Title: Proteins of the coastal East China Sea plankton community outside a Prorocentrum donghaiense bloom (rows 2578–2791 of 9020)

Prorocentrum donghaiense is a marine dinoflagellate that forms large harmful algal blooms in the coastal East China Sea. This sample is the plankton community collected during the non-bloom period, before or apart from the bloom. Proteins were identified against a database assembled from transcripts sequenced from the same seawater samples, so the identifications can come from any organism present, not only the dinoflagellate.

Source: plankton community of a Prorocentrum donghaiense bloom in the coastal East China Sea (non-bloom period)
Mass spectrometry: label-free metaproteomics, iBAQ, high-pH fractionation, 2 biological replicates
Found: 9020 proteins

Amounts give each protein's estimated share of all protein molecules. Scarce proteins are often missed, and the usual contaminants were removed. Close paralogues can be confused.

Unigene92654_All  35 ppm, found in 1 of 2
Unigene137629_All (1-565 82 1776 predicted protein) from Micromonas sp. RCC299  35 ppm
CL6386.Contig1_All (1-224 520 1191 SR protein factor) from Chlamydomonas reinhardtii  35 ppm
Unigene103477_All (1-305 114 1028 predicted protein) from Phaeodactylum tricornutum  35 ppm
CL25603.Contig4_All (1-145 19 453 hypothetical protein GUITHDRAFT_195477) from Guillardia theta  35 ppm
Unigene113944_All  35 ppm
CL68923.Contig2_All (1-212 29 664 hypothetical protein THAOC_08500) from Thalassiosira oceanica  35 ppm
Unigene149188_All (1-117 18 368 hypothetical protein AURANDRAFT_58562) from Aureococcus anophagefferens  35 ppm
CL23852.Contig2_All (1-297 184 1074 unknown) from Karlodinium veneficum  35 ppm
CL4494.Contig3_All (1-297 1 891 predicted protein) from Micromonas sp. RCC299  35 ppm
CL11440.Contig3_All (1-293 70 948 predicted protein) from Hordeum vulgare  35 ppm
Unigene359892_All (1-188 21 584 small subunit ribosomal protein S7e_1, cytoplasmic) from Guillardia theta  35 ppm
Unigene106974_All (1-122 200 565 predicted protein) from Hordeum vulgare  35 ppm, found in 1 of 2
Unigene24041_All (1-324 126 1097 PREDICTED: LOW QUALITY PROTEIN: mitochondrial import receptor subunit TOM40-1-like) from Brachypodium distachyon  35 ppm
Unigene122197_All (1-209 289 915 hypothetical protein AURANDRAFT_24301, partial) from Aureococcus anophagefferens  35 ppm
Unigene117097_All (1-309 3 929 predicted protein) from Ostreococcus lucimarinus  35 ppm
CL39142.Contig3_All (1-390 217 1386 hypothetical protein M569_13786, partial) from Genlisea aurea  35 ppm
Unigene56656_All (1-187 24 584 cyclophilin B) from Guillardia theta  35 ppm
CL68771.Contig1_All (1-503 8 1516 hypothetical protein GUITHDRAFT_94269) from Guillardia theta  35 ppm
CL933.Contig1_All (1-293 39 917 conserved unknown protein) from Ectocarpus siliculosus  35 ppm
Unigene418479_All (1-200 4 603 TPA_inf: chloroplast light-harvesting complex II protein precursor Lhcbm5) from Acetabularia acetabulum  35 ppm
CL23152.Contig2_All (1-255 91 855 Phosphoesterase domain) from Ostreococcus tauri  34 ppm
Unigene24994_All (1-134 65 466 unknown protein) from Heterocapsa triquetra  34 ppm
CL63782.Contig1_All (1-101 47 349 histone-like protein) from Noctiluca scintillans  34 ppm
AGD7 (1-125 140 514 ADP-ribosylation factor GTPase-activating protein AGD7) from Arabidopsis thaliana  34 ppm
Unigene130349_All from Brassica napus  34 ppm
Unigene40223_All (1-267 1 801 light-harvesting protein, partial) from Symbiodinium sp. C3  34 ppm
CL48884.Contig1_All (1-140 38 457 small subunit ribosomal protein S24e, cytoplasmic) from Guillardia theta  34 ppm
CL51534.Contig2_All (1-121 168 530 predicted protein) from Thalassiosira pseudonana  34 ppm
Unigene184932_All (1-171 98 610 peroxiredoxin, bacteria-like protein) from Micromonas pusilla  34 ppm
CL22953.Contig2_All (1-182 265 810 hypothetical protein GUITHDRAFT_152892) from Guillardia theta  34 ppm
CL2755.Contig1_All (1-190 91 660 hypothetical protein THAOC_06697) from Thalassiosira oceanica  34 ppm
Unigene61476_All (1-224 29 700 light-harvesting Chl a protein 4) from Guillardia theta  34 ppm
Unigene90121_All (1-236 439 1146 hypothetical protein H257_14900) from Aphanomyces astaci  34 ppm
CL10197.Contig6_All  34 ppm
Unigene63245_All (1-115 10 354 hypothetical protein AURANDRAFT_21380) from Aureococcus anophagefferens  34 ppm
Unigene66161_All (1-116 402 749 predicted protein) from Micromonas sp. RCC299  34 ppm
CL34650.Contig1_All  34 ppm
Unigene119590_All (1-227 327 1007 hypothetical protein AURANDRAFT_68492, partial) from Aureococcus anophagefferens  34 ppm
Unigene161277_All  34 ppm
CL11493.Contig2_All (1-289 58 924 predicted protein) from Physcomitrella patens  34 ppm
Unigene90199_All (1-130 7 396 conserved hypothetical plastid protein CO065457) from Karenia brevis  34 ppm
Unigene407281_All (1-186 15 572 chloroplast light harvesting complex protein) from Heterocapsa triquetra  34 ppm, found in 1 of 2
Unigene41436_All  34 ppm
Unigene450799_All (1-539 1 1617 propionyl-CoA carboxylase beta chain, mitochondrial) from Phytophthora parasitica  34 ppm
CL17500.Contig1_All (1-396 68 1255 chloroplast soluble peridinin-chlorophyll a-binding protein precursor) from Symbiodinium sp. clade B isolate Pk702  34 ppm
CL17698.Contig4_All (1-629 116 2002 hypothetical protein F443_06619) from Phytophthora parasitica  34 ppm
Unigene422216_All  34 ppm
CL39169.Contig2_All (1-277 161 991 hypothetical protein GUITHDRAFT_81840) from Guillardia theta  34 ppm
Unigene62390_All (1-262 544 1329 violaxanthin de-epoxidase) from Amphidinium carterae  34 ppm
CL4024.Contig12_All (1-66 1 198 chloroplast photosystem II 12 kDa extrinsic protein) from Heterocapsa triquetra  34 ppm
Unigene16952_All  34 ppm
CL61801.Contig1_All (1-157 275 745 Peroxiredoxin-like protein) from Ectocarpus siliculosus  34 ppm
Unigene132123_All (1-95 1 285 predicted protein) from Hordeum vulgare  34 ppm
Unigene525246_All (1-198 2 595 light-harvesting protein, partial) from Symbiodinium sp. C3  34 ppm
Unigene158339_All  34 ppm
Unigene142882_All (1-198 421 1014 conserved unknown protein) from Ectocarpus siliculosus  34 ppm
CL58284.Contig1_All_1  34 ppm
CL32717.Contig1_All (1-251 330 1082 hypothetical protein AURANDRAFT_20581) from Aureococcus anophagefferens  34 ppm
Unigene181397_All (1-186 310 867 mitochondrial ribosomal protein L7/L12) from Volvox carteri  34 ppm, found in 1 of 2
Unigene287141_All (1-217 1 651 cystathionine beta-synthase) from Nannochloropsis gaditana  33 ppm
Unigene1622_All (1-986 130 3087 hypothetical protein F775_31297) from Aegilops tauschii  33 ppm
Unigene191857_All (1-194 32 613 hypothetical protein THAOC_05777) from Thalassiosira oceanica  33 ppm
CL33851.Contig2_All (1-297 33 923 rRNA 2&apos) from Phytophthora infestans  33 ppm
CL2039.Contig2_All (1-604 61 1872 hypothetical protein H310_15052, partial) from Aphanomyces invadans  33 ppm
Unigene20867_All (1-325 2 976 TIC20 protein, partial) from Prorocentrum minimum  33 ppm, found in 1 of 2
CL4536.Contig3_All  33 ppm
CL51661.Contig3_All (1-197 72 662 hypothetical protein THAOC_10589) from Thalassiosira oceanica  33 ppm
Unigene85133_All (1-238 3 716 flagellar associated protein) from Ectocarpus siliculosus  33 ppm
CL23468.Contig2_All (1-528 57 1640 hypothetical protein Gasu_27420) from Galdieria sulphuraria  33 ppm
CL4133.Contig5_All (1-406 52 1269 chloroplast ferredoxin-NADP{+) reductase) from Heterocapsa triquetra  33 ppm
Unigene87478_All (1-141 35 457 PREDICTED: 40S ribosomal protein S16) from Vitis vinifera  33 ppm
CL4861.Contig2_All (1-270 46 855 myosin-like protein) from Phytophthora infestans  33 ppm
CL35822.Contig1_All (1-524 198 1769 hypothetical protein F442_18032) from Phytophthora parasitica  33 ppm
Unigene424214_All (1-295 7 891 predicted protein) from Micromonas sp. RCC299  33 ppm
CL20744.Contig4_All  33 ppm
Unigene44866_All (1-121 166 528 hypothetical protein EMIHUDRAFT_121264) from Emiliania huxleyi  33 ppm, found in 1 of 2
CL821.Contig7_All (1-554 95 1756 hypothetical protein SELMODRAFT_168086) from Selaginella moellendorffii  33 ppm
CL67618.Contig7_All (1-232 58 753 hypothetical protein GUITHDRAFT_108818) from Guillardia theta  33 ppm
Unigene123064_All (1-216 139 786 adenosine 5&apos) from Porphyra purpurea  33 ppm, found in 1 of 2
Unigene171812_All (1-104 2 313 hypothetical protein PHYSODRAFT_353474) from Phytophthora sojae  33 ppm
CL19724.Contig2_All (1-136 81 488 hypothetical protein EMIHUDRAFT_237031) from Emiliania huxleyi  33 ppm
CL5397.Contig2_All (1-619 9 1865 predicted protein) from Micromonas sp. RCC299  33 ppm
Unigene111179_All (1-365 45 1139 chloroplast soluble peridinin-chlorophyll a-binding protein precursor) from Symbiodinium sp. clade B isolate SSPe  33 ppm
Unigene64346_All (1-133 36 434 RL32, ribosomal protein 32 60S large ribosomal subunit) from Thalassiosira pseudonana  33 ppm
Unigene101821_All (1-330 180 1169 hypothetical protein AURANDRAFT_21325) from Aureococcus anophagefferens  33 ppm
Unigene55883_All (1-151 5 457 polyketide synthase) from Emiliania huxleyi  33 ppm
Unigene656904_All (1-118 1 354 predicted protein) from Thalassiosira pseudonana  33 ppm
CL21953.Contig1_All (1-535 31 1635 PREDICTED: T-complex protein 1 subunit alpha) from Brachypodium distachyon  33 ppm
CL564.Contig6_All (1-82 74 319 40S ribosomal protein S27-like protein) from Aphanomyces invadans  33 ppm
Unigene63092_All (1-250 19 768 conserved unknown protein) from Ectocarpus siliculosus  33 ppm
Unigene108654_All (1-154 5 466 60S ribosomal protein L27A) from Cyanidioschyzon merolae  33 ppm
Unigene27538_All (1-251 33 785 hypothetical protein AURANDRAFT_5527, partial) from Aureococcus anophagefferens  33 ppm
Unigene139494_All (1-265 705 1499 unknown) from Prorocentrum minimum  33 ppm
Unigene410385_All (1-115 111 455 hypothetical protein THAOC_12225) from Thalassiosira oceanica  33 ppm, found in 1 of 2
CL3635.Contig4_All (1-105 2 316 mitochondrial ATP synthase F1 delta subunit) from Karlodinium veneficum  33 ppm, found in 1 of 2
Unigene97991_All (1-316 310 1257 hypothetical protein GUITHDRAFT_159541) from Guillardia theta  33 ppm
Unigene120508_All (1-179 38 574 hypothetical protein PHYSODRAFT_355006) from Phytophthora sojae  33 ppm
Unigene62345_All (1-552 106 1761 T-complex protein 1 subunit zeta) from Phytophthora infestans  33 ppm
Unigene127166_All (1-789 67 2433 polyprotein) from Heterocapsa triquetra  33 ppm
Unigene3655_All (1-228 87 770 hypothetical protein GUITHDRAFT_88722) from Guillardia theta  33 ppm
CL29478.Contig1_All (1-320 288 1247 hypothetical protein EMIHUDRAFT_104158) from Emiliania huxleyi  33 ppm
Unigene81712_All (1-672 33 2048 predicted protein) from Micromonas sp. RCC299  33 ppm
Unigene31270_All (1-317 87 1037 protein disulfide-isomerase domain) from Phytophthora parasitica  33 ppm
Unigene452341_All  33 ppm
CL35389.Contig3_All (1-311 13 945 predicted protein) from Hordeum vulgare  33 ppm
CL8023.Contig4_All (1-312 51 986 predicted protein) from Micromonas sp. RCC299  33 ppm
Unigene64813_All (1-225 82 756 hypothetical protein THAPSDRAFT_269759) from Thalassiosira pseudonana  33 ppm
Unigene265033_All (1-122 10 375 glyceraldehyde-3-phosphate dehydrogenase) from Nannochloropsis gaditana  33 ppm
CL50008.Contig4_All (1-233 68 766 hypothetical protein EMIHUDRAFT_97115) from Emiliania huxleyi  33 ppm
CL25416.Contig2_All (1-339 194 1210 hypothetical protein AURANDRAFT_69812) from Aureococcus anophagefferens  33 ppm
CL41424.Contig2_All (1-291 62 934 cell division protein kinase putative) from Albugo laibachii  33 ppm
CL53655.Contig2_All (1-325 69 1043 NAD-dependent malate dehydrogenase) from Emiliania huxleyi  33 ppm
Unigene97670_All (1-287 18 878 predicted protein) from Thalassiosira pseudonana  32 ppm
CL67832.Contig2_All (1-192 48 623 hypothetical protein THAOC_05286) from Thalassiosira oceanica  32 ppm
Unigene157006_All (1-125 90 464 40S ribosomal protein S10) from Karlodinium veneficum  32 ppm
Unigene174917_All (1-131 340 732 similar to actin-binding protein, profilin) from Cyanidioschyzon merolae  32 ppm
CL40222.Contig1_All  32 ppm
Unigene40008_All (1-230 3 692 rhodopsin) from Polarella glacialis  32 ppm
Unigene83552_All (1-383 428 1576 chloroplast rubisco activase) from Chlorella pyrenoidosa  32 ppm
CL13196.Contig3_All (60S ribosomal protein L13a) from Cyanophora paradoxa  32 ppm
Unigene46372_All (1-180 71 610 hypothetical protein PHYSODRAFT_352636) from Phytophthora sojae  32 ppm
CL66451.Contig2_All (1-289 171 1037 putrescine aminopropyltransferase (spermidine synthase)) from Chondrus crispus  32 ppm
Unigene23768_All (1-307 100 1020 mitochondrial ATP synthase F1 gamma subunit) from Karlodinium veneficum  32 ppm
CL22481.Contig2_All (1-332 54 1049 glycerol-3-phosphate dehydrogenase) from Cyanidioschyzon merolae  32 ppm
Unigene3657_All (1-768 222 2525 predicted protein) from Thalassiosira pseudonana  32 ppm
CL21967.Contig1_All  32 ppm
CL164.Contig9_All (1-355 156 1220 polyprotein) from Heterocapsa triquetra  32 ppm
Unigene107441_All (1-147 15 455 hypothetical protein THAOC_21264) from Thalassiosira oceanica  32 ppm
Unigene125308_All (1-107 92 412 hypothetical protein H310_01290) from Aphanomyces invadans  32 ppm
CL48550.Contig2_All (1-308 107 1030 hypothetical protein GUITHDRAFT_112900) from Guillardia theta  32 ppm
CL6616.Contig1_All  32 ppm
CL27500.Contig4_All (1-218 582 1235 hypothetical protein EMIHUDRAFT_442534) from Emiliania huxleyi  32 ppm
Unigene185678_All (1-241 38 760 hypothetical protein EMIHUDRAFT_446099) from Emiliania huxleyi  32 ppm
Unigene444454_All (1-271 4 816 phosphoglycerate mutase) from Thalassiosira pseudonana  32 ppm
CL8052.Contig2_All (1-440 146 1465 hypothetical protein CARUB_v10016041mg) from Capsella rubella  32 ppm
Unigene116145_All (1-164 85 576 profilin-like protein) from Noctiluca scintillans  32 ppm
Unigene347874_All  32 ppm
CL45481.Contig2_All (1-175 90 614 hypothetical protein, variant) from Phytophthora parasitica  32 ppm
CL1116.Contig2_All (1-98 113 406 60S acidic ribosomal protein P2) from Karlodinium veneficum  32 ppm
Unigene137390_All (1-152 248 703 hypothetical protein EMIHUDRAFT_453941) from Emiliania huxleyi  32 ppm, found in 1 of 2
CL36025.Contig1_All (1-119 22 378 hypothetical protein CHLNCDRAFT_141215) from Chlorella variabilis  32 ppm
CL68632.Contig2_All  32 ppm
CL1190.Contig8_All (1-657 2 1972 hypothetical protein CHLREDRAFT_192775) from Chlamydomonas reinhardtii  32 ppm
CL65932.Contig1_All (1-301 202 1104 predicted protein) from Hordeum vulgare  32 ppm
CL47497.Contig1_All (1-148 80 523 hypothetical protein GUITHDRAFT_163787) from Guillardia theta  32 ppm
CL50867.Contig2_All (1-101 86 388 conserved hypothetical protein) from Karlodinium veneficum  32 ppm
CL39103.Contig4_All (1-112 58 393 v-type H+ transporting ATPase) from Thalassiosira pseudonana  32 ppm, found in 1 of 2
Unigene39530_All (1-620 192 2051 hypothetical protein EMIHUDRAFT_98324) from Emiliania huxleyi  32 ppm
CL56874.Contig3_All (1-208 138 761 predicted protein) from Thalassiosira pseudonana  32 ppm
Unigene135545_All (1-282 23 868 predicted protein) from Hordeum vulgare  32 ppm
CL993.Contig11_All (1-259 86 862 proliferating cell nuclear antigen) from Prorocentrum donghaiense  32 ppm
Unigene55861_All (1-177 82 612 hypothetical protein SPRG_07657) from Saprolegnia parasitica  32 ppm
Unigene23673_All  32 ppm
CL61737.Contig1_All (1-525 8 1582 hypothetical protein Esi_0131_0074) from Ectocarpus siliculosus  32 ppm
CL2101.Contig1_All (1-117 38 388 PREDICTED: glycine-rich protein 2) from Eucalyptus grandis  32 ppm, found in 1 of 2
CL15536.Contig2_All (1-159 103 579 hypothetical protein SDRG_12823) from Saprolegnia diclina  31 ppm
CL14273.Contig5_All  31 ppm
CL9859.Contig4_All (1-301 134 1036 predicted protein) from Physcomitrella patens  31 ppm
Unigene84954_All  31 ppm
Unigene146302_All (1-276 39 866 PREDICTED: prohibitin-3, mitochondrial-like) from Fragaria vesca  31 ppm
CL15125.Contig1_All (1-148 87 530 hypothetical protein AURANDRAFT_55061) from Aureococcus anophagefferens  31 ppm
CL59203.Contig1_All (1-550 1 1650 light-harvesting polyprotein precursor) from Amphidinium carterae  31 ppm
Unigene121950_All (1-314 152 1093 hypothetical protein EMIHUDRAFT_451516) from Emiliania huxleyi  31 ppm
CL58056.Contig4_All (1-342 91 1116 glyceraldehyde-3-phosphate dehydrogenase) from Lepidodinium chlorophorum  31 ppm
Unigene146834_All  31 ppm
Unigene119281_All (1-278 83 916 eukaryotic translation initiation factor 2 alpha subunit) from Thalassiosira pseudonana  31 ppm
Unigene99170_All (1-170 201 710 hypothetical protein POPTR_0008s11650g) from Populus trichocarpa  31 ppm
CL19500.Contig1_All (1-99 73 369 uncharacterized protein LOC100817799) from Glycine max  31 ppm
Unigene152878_All (1-99 101 397 histone-like protein) from Noctiluca scintillans  31 ppm
Unigene50335_All (1-109 56 382 PREDICTED: 60S ribosomal protein L36-2-like) from Musa acuminata  31 ppm
CL10944.Contig1_All (1-356 34 1101 chloroplast soluble peridinin-chlorophyll a-binding protein precursor) from Symbiodinium sp. clade B isolate Dstok28  31 ppm
CL45154.Contig1_All (1-351 48 1100 ribosomal protein L4/L1) from Helicosporidium sp. ATCC 50920  31 ppm
Unigene120011_All  31 ppm
Unigene129341_All  31 ppm
CL3081.Contig1_All  31 ppm
CL49184.Contig4_All (1-164 106 597 unknown) from Alexandrium fundyense  31 ppm, found in 1 of 2
Unigene9172_All (1-123 46 414 ribosomal protein l14) from Nannochloropsis gaditana  31 ppm, found in 1 of 2
CL12227.Contig2_All  31 ppm
Unigene90729_All (1-213 63 701 hypothetical protein L915_17711) from Phytophthora parasitica  31 ppm
Unigene121056_All (1-110 59 388 histone-like protein) from Lingulodinium polyedrum  31 ppm
CL28917.Contig1_All_1  31 ppm
Unigene175472_All (1-239 50 766 calrectulin) from Heterocapsa triquetra  31 ppm
Unigene95230_All (1-181 63 605 hypothetical protein GUITHDRAFT_89513) from Guillardia theta  31 ppm
Unigene480975_All  31 ppm
CL48754.Contig2_All (1-199 165 761 adenosine 5&apos) from Porphyra purpurea  31 ppm
Unigene194072_All (1-179 53 589 predicted protein) from Thalassiosira pseudonana  31 ppm
Unigene3808_All (1-99 125 421 conserved unknown protein) from Ectocarpus siliculosus  31 ppm, found in 1 of 2
CL68600.Contig2_All (1-496 72 1559 PREDICTED: DEAD-box ATP-dependent RNA helicase 14-like isoform X4) from Setaria italica  31 ppm
Unigene61049_All (1-276 661 1488 predicted protein) from Micromonas pusilla  31 ppm
CL2749.Contig4_All (1-438 13 1326 Translation elongation/initiation factor/Ribosomal, beta-barrel) from Ostreococcus tauri  31 ppm
Unigene205548_All (1-234 4 705 hypothetical protein EMIHUDRAFT_421172) from Emiliania huxleyi  31 ppm
Unigene407176_All  31 ppm
CL421.Contig1_All (1-649 67 2013 predicted protein) from Ostreococcus lucimarinus  31 ppm
CL3418.Contig10_All (1-683 152 2200 hypothetical protein AURANDRAFT_58809) from Aureococcus anophagefferens  31 ppm
Unigene82354_All (1-251 110 862 hypothetical protein CHLNCDRAFT_136896) from Chlorella variabilis  31 ppm
CL33598.Contig1_All  31 ppm
Unigene39501_All (1-620 168 2027 predicted protein) from Micromonas sp. RCC299  31 ppm
CL11431.Contig2_All  31 ppm
CL18497.Contig3_All (1-295 184 1068 hypothetical protein CHLNCDRAFT_36600) from Chlorella variabilis  31 ppm
Unigene100792_All (1-177 377 907 hypothetical protein PRUPE_ppa026598mg, partial) from Prunus persica  31 ppm
CL34589.Contig2_All (1-215 66 710 chloroplast light harvesting protein isoform 9) from Isochrysis galbana  31 ppm
Unigene51981_All (1-338 47 1060 mitochondrial phosphate carrier protein) from Bathycoccus prasinos  31 ppm
Unigene191633_All (1-211 27 659 putative plastid light harvesting protein isoform 39) from Aureococcus anophagefferens  31 ppm
Unigene177834_All (1-152 51 506 40S ribosomal protein S18, partial) from Prorocentrum minimum  30 ppm
Unigene139988_All (1-659 100 2076 predicted protein) from Phaeodactylum tricornutum  30 ppm
Unigene399325_All (1-140 4 423 hypothetical protein EMIHUDRAFT_194356) from Emiliania huxleyi  30 ppm
Unigene16149_All (1-123 12 380 hypothetical protein AURANDRAFT_58562) from Aureococcus anophagefferens  30 ppm
CL29943.Contig8_All  30 ppm
Unigene21850_All (1-367 15 1115 chloroplast peridinin-chlorophyll a-binding protein precursor) from Alexandrium tamarense  30 ppm
CL15262.Contig3_All (1-482 71 1516 thioredoxin-disufide reductase) from Micromonas pusilla  30 ppm
CL34761.Contig1_All (1-220 5 664 ATP synthase delta chain) from Prorocentrum minimum  30 ppm
CL2362.Contig9_All (1-384 65 1216 hypothetical protein COCSUDRAFT_52595) from Coccomyxa subellipsoidea  30 ppm
Unigene11146_All (1-187 6 566 unknown) from Picea sitchensis  30 ppm